I79_026069 (60S ribosomal protein L18a), Cricetulus griseus

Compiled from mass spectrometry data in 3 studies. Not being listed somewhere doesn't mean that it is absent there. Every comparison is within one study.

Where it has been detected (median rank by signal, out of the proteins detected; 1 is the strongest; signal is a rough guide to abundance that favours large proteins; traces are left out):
- CHO-K1GS cells: no. 1900 of 4700 (1 study)
- CHO-K1 cells: no. 2400 of 5500 (1 study)

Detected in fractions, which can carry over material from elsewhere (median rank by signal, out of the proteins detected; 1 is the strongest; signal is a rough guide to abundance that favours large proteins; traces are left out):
- CHO cells, subcellular fractions pooled: no. 1300 of 4600 (1 study)